**Mus musculus Serine/threonine-protein phosphatase 4 regulatory subunit 3B (Ppp4r3b)**

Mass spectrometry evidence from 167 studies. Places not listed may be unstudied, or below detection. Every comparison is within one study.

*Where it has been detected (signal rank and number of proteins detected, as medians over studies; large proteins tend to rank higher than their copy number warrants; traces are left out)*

  cardiac outflow tract; no. 290 of 6200 (1 study)
  ML-1 cells; no. 930 of 7000 (1 study)
  γδT17 cells; no. 1500 of 6100 (1 study)
  round spermatids; no. 1600 of 6100 (2 studies, 1200 to 2000)
  naive CD4+ T cells; no. 1400 of 4500 (1 study)
  spermatocytes; no. 1900 of 7000 (1 study)
  activated B cells; no. 2200 of 7800 (2 studies, 1500 to 2800)
  colon (Mus musculus with Citrobacter rodentium); no. 1700 of 4700 (1 study)
  iKras PDAC cells; no. 1800 of 5100 (1 study)
  MIN6 cells; no. 2400 of 8300 (1 study)
  neural stem cells; no. 2100 of 6000 (2 studies, 920 to 3200)
  KPK cells; no. 1700 of 3700 (1 study)
  mammary tumor cells; no. 1500 of 2700 (1 study)
  embryo head; no. 2400 of 7400 (1 study)
  Pfa1 cells; no. 1800 of 4100 (1 study)
  BV-2 cells; no. 2300 of 6200 (3 studies, 580 to 5000)
  testis; no. 2700 of 7800 (4 studies, 2000 to 4200)
  Th2 cells; no. 2500 of 7200 (2 studies)
  AML12 cells; no. 2300 of 5600 (2 studies, 930 to 3600)
  spermatogonia; no. 2700 of 7300 (1 study)
  lymph node T cells; no. 2600 of 7000 (1 study)
  pancreatic islets; no. 2900 of 8500 (2 studies, 2600 to 3200)
  astrocytes; no. 2500 of 6400 (2 studies, 1600 to 3500)
  KP-1 cells; no. 2000 of 3600 (1 study)
  E0771 cells; no. 2500 of 6000 (1 study)
  B16-F10 cells; no. 2900 of 7400 (1 study)
  lung adenocarcinoma cells; no. 2500 of 5500 (1 study)
  embryonic fibroblasts; no. 2800 of 6400 (15 studies, middle half 2400 to 3600)
  embryonic cerebral cortex; no. 2800 of 6200 (2 studies, 2500 to 3100)
  activated CD4+ T cells; no. 2400 of 4600 (2 studies, 2200 to 2700)
  leukemia stem cells; no. 2800 of 6100 (2 studies, 1700 to 3900)
  blood progenitor cells; no. 3300 of 8300 (1 study)
  hematopoietic progenitor cells; no. 2900 of 6600 (1 study)
  RAW264.7 cells; no. 2300 of 4000 (2 studies, 890 to 3800)
  CD8+ T cells; no. 3000 of 6800 (10 studies, middle half 2400 to 3700)
  spleen T cells; no. 2100 of 3300 (1 study)
  somites; no. 3200 of 7500 (1 study)
  anterior presomitic mesoderm; no. 3200 of 7500 (1 study)
  spinal cord stem cell cultures; no. 2600 of 4900 (1 study)
  peritoneal macrophages; no. 3200 of 6800 (1 study)
  BMA3.1A7 cells; no. 2900 of 5500 (1 study)
  inhibitory forebrain neurons; no. 2400 of 3800 (1 study)
  C2C12 cells; no. 3000 of 6100 (2 studies, 2600 to 3400)
  B cells; no. 3200 of 6800 (2 studies, 2400 to 4000)
  Th17 cells; no. 3000 of 6000 (1 study)
  T cells; no. 3200 of 6800 (2 studies, 3000 to 3400)
  embryonic stem cells; no. 3000 of 5900 (10 studies, middle half 2400 to 3800)
  muscle stem cells; no. 3300 of 6900 (1 study)
  pancreatic cancer organoids; no. 2800 of 5100 (1 study)
  pluripotent stem cells; no. 3400 of 7000 (1 study)
  posterior presomitic mesoderm; no. 3500 of 7400 (1 study)
  head; no. 3100 of 5800 (1 study)
  CD4+ T cells; no. 3500 of 7100 (5 studies, 3300 to 3800)
  colon epithelial cells; no. 2800 of 4700 (1 study)
  retina; no. 3600 of 7300 (3 studies, 470 to 4900)
  natural killer cells; no. 2900 of 4600 (2 studies, 2800 to 3000)
  immortalized bone marrow-derived macrophages; no. 3500 of 6300 (1 study)
  gastruloids; no. 3200 of 5500 (1 study)
  cytotoxic T cells; no. 3600 of 6600 (5 studies, 2500 to 4300)
  CLU177 cells; no. 2800 of 4100 (1 study)
  LLC cells; no. 3300 of 5500 (1 study)
  B16 cells; no. 3300 of 5600 (1 study)
  Ba/F3 cells; no. 3500 of 5700 (1 study)
  liver; no. 4200 of 7900 (3 studies, 3800 to 7400)
  immortalized macrophages; no. 3300 of 4900 (1 study)
  primary myoblasts; no. 3700 of 6000 (1 study)
  ovary; no. 4200 of 7900 (1 study)
  bEnd.3 cells; no. 3600 of 5600 (1 study)
  pancreatic epithelial cells; no. 3500 of 5400 (1 study)
  Hepa 1-6 cells; no. 4300 of 7800 (1 study)
  MEF cells; no. 3500 of 5100 (1 study)
  J774A.1 cells; no. 3800 of 5900 (1 study)
  AML cells; no. 3700 of 5600 (1 study)
  spleen; no. 4600 of 8700 (2 studies, 3700 to 5500)
  bone marrow-derived macrophages; no. 3900 of 6300 (5 studies, 2400 to 4700)
  MutuDC cells; no. 4000 of 6400 (1 study)
  fibroblasts; no. 4000 of 6400 (2 studies, 2400 to 5600)
  neocortex; no. 3600 of 5100 (1 study)
  primary neurons; no. 4800 of 9200 (1 study)
  LM3 cells; no. 3900 of 5800 (1 study)
  IMG microglial cells; no. 4500 of 7700 (2 studies, 4000 to 5100)
  MH22a cells; no. 4100 of 6300 (1 study)
  podocytes; no. 4500 of 7400 (1 study)
  NIH-3T3 cells; no. 4000 of 5700 (3 studies, 1100 to 4400)
  microglia; no. 4400 of 7000 (5 studies, 3000 to 5200)
  CGR8 cells; no. 4200 of 6000 (1 study)
  tenocytes; no. 4300 of 6200 (1 study)
  thymus; no. 4900 of 7900 (2 studies, 4700 to 5200)
  glomeruli; no. 5500 of 9700 (1 study)
  mast cells; no. 4600 of 6600 (1 study)
  lung fibroblasts; no. 4900 of 7100 (1 study)
  spinal cord macrophages; no. 5300 of 8400 (1 study)
  hepatoma cells; no. 5500 of 8600 (1 study)

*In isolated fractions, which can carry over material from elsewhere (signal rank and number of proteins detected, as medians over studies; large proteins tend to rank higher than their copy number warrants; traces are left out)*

  bone marrow, cytoplasm; no. 2200 of 8000 (1 study)

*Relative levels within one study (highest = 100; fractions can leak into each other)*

  blastocyst 100, 8-cell embryo 36, morula 36, 4-cell embryo 32, down to late 1-cell embryo 12
  paw skin 100
  fractions of neural stem cells: cytosol 100, whole 48, nucleus 9

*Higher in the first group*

  LPS + IL-4 stimulation vs naive — primary B cells from mouse lymph nodes, activated in culture — 3.2× (n=3)
  activated vs naive — primary B cells from mouse lymph nodes — 2.7× (n=3)
  LPS and IL-4 (24 h) vs naive — CD19+ B cells sorted from lymph nodes of adult C57BL/6 mice — 2.1× (n=3)
  anti-CD40 + IL-4 (40 h) vs naive — B cells purified from lymph nodes of adult C57BL/6 mice — 1.7× (n=3)
  anti-IgM (40 h) vs naive — B cells purified from lymph nodes of adult C57BL/6 mice — 2.5× (n=3)
  anti-IgM + anti-CD40 (40 h) vs naive — B cells purified from lymph nodes of adult C57BL/6 mice — 2.5× (n=3)
  anti-IgM + anti-CD40 + IL-4 (40 h) vs naive — B cells purified from lymph nodes of adult C57BL/6 mice — 2.5× (n=3)
  anti-IgM + IL-4 (40 h) vs naive — B cells purified from lymph nodes of adult C57BL/6 mice — 2.3× (n=3)
  leukemia with heterozygous mutant IL7R vs control pro/pre-B cells — sorted CD45-intermediate B220-intermediate IgM-negative pro- and pre-B cell precursors from bone marrow of mice — 2.3× (n=3)
  CD3/CD28 stimulation for 48 h vs not stimulated, Foxk1 knockout — CD8+ T cells from wild-type mice — 2.2× (n=4)
  wild-type C. rodentium-attached cells (6 dpi) vs uninfected — EpCAM+ colonic epithelial cells sorted from distal colon of C57BL/6 mice — 1.7× (n=3)
  CRM12 C. rodentium-attached cells (6 dpi) vs uninfected — EpCAM+ colonic epithelial cells sorted from distal colon of C57BL/6 mice — 1.5× (n=3)
  48 h vs 0 h — mouse embryonic stem cell-derived gastruloids — 1.9× (n=3)
  72 h vs 0 h — mouse embryonic stem cell-derived gastruloids — 1.9× (n=3)
  96 h vs 0 h — mouse embryonic stem cell-derived gastruloids — 1.7× (n=3)
  120 h vs 0 h — mouse embryonic stem cell-derived gastruloids — 1.7× (n=3)
  wild-type Citrobacter rodentium infection vs uninfected — intestinal epithelial cells isolated from the colon of mice — 1.6× (n=2)
  late 2-cell embryo vs late 1-cell embryo — mouse oocytes and preimplantation embryos — 2.3× (n=3)
  hepatocyte-specific Atg7 knockout vs control — cytoplasmic fraction of livers from 3-month-old C57BL/6 mice — 1.9×
  hepatocyte Atg7 knockout with p62 S351A vs control — cytoplasmic fraction of livers from 3-month-old C57BL/6 mice — 1.8×
  spared nerve injury vs sham surgery, 14 days after — sciatic nerve of 4-week-old male mice — 1.5× (n=6)

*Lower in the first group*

  TLR9 ligand added vs none, in wild-type B cells stimulated with anti-IgM and anti-CD40 — splenic CD23+ B cells from mice, purified and stimulated in vitro — 1.4× (n=4)
  TLR9 ligand added vs none, in Rock1 knockout B cells stimulated with anti-IgM and anti-CD40 — splenic CD23+ B cells from mice, purified and stimulated in vitro — 1.4× (n=4)
  4 weeks vs 1 week of age — brain of C57BL/6J mice — 2× (n=9)
  ZNG1 mutant vs wild type, both with Beng50 — cultured mouse cells with mutant ZNG1 vs cultured mouse cells with wild-type ZNG1 — 1.8× (n=4)
  CYLD-deficient vs wild-type, day 3 of reprogramming — mouse embryonic fibroblasts and early iPSC colonies during reprogramming with Yamanaka factors — 1.9× (n=3)
  CYLD-deficient vs wild-type, day 4 of reprogramming — mouse embryonic fibroblasts and early iPSC colonies during reprogramming with Yamanaka factors — 2.5× (n=3)
  day 3 vs day 0 of reprogramming, CYLD-deficient — mouse embryonic fibroblasts and early iPSC colonies during reprogramming with Yamanaka factors — 1.7× (n=3)
  serum/LIF steady state vs 2iL ground state — mouse E14Tg2a embryonic stem cells — 1.7× (n=3)
  Elp3 knockout vs control, both with 50 nM rapamycin — mouse EPP2 pancreatic cancer cells with doxycycline-induced Cas9 — 1.5× (n=5)
  Slc33a1 knockout with empty vector vs Slc33a1 cDNA add-back — Slc33a1 knockout KPK mouse lung cancer cells — 1.4× (n=3)
  4 weeks vs 1 week of age — liver of C57BL/6J mice — 2.5× (n=10)
  IgE and IL-4 vs untreated — cultured primary mouse mast cells — 1.6× (n=4)
  osmotic stress (sucrose 450 mosm/L, 24 h) vs control medium, both mock transfected — mouse embryonic fibroblast (MEF) cells — 1.7× (n=5)
  cycloheximide vs control — mouse NIH/3T3 fibroblasts — 1.8× (n=4)

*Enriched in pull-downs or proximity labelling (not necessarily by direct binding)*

  microcystin-LR beads vs empty beads, double knockout cells — microcystin-LR bead pull-downs from mouse embryonic fibroblasts — 3.1× (n=3)

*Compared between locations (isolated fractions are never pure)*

  nucleus vs whole cell input — mouse neural stem cells — 4.8× lower (n=4)
  nucleus vs cytosol — mouse neural stem cells — 10× lower (n=4)